# Rhodotorula toruloides Isocitrate lyase (RHTO_05768) [M7WLD5]

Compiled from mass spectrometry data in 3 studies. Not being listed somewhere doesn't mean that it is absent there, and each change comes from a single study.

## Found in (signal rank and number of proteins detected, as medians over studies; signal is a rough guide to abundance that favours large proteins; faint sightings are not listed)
cultured cells | no. 340 of 2800 (3 studies, 300 to 400)

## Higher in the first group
Rhodotorula toruloides cells grown on xylose in batch bioreactors | 120 h stationary phase vs 48 h exponential phase | 3.9x (n=3)
Rhodotorula toruloides cells grown on xylose in batch bioreactors | 168 h late stationary phase vs 48 h exponential phase | 5x (n=3)

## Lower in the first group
Rhodotorula toruloides CBS 14 cells grown in batch bioreactor cultures under nitrogen limitation | xylose vs glucose as sole carbon source | 1.5x (n=3)
Rhodotorula toruloides cells grown on xylose in batch bioreactors | adapted strain with 20 mmol/L H2O2 (171 h) vs parental strain without H2O2 (168 h), both in late stationary phase | 2.7x (n=3)